# LOC100527191 (CBS domain-containing protein), Glycine max

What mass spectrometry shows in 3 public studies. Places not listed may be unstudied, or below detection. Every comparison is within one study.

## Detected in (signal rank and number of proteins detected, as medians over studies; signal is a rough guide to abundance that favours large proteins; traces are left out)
- tofu; no. 310 of 1300 (1 study)
- leaf; no. 780 of 7200 (1 study)
- miso (microbial community with Glycine max); no. 320 of 1200 (1 study)
- alternative protein food; no. 1400 of 4300 (1 study)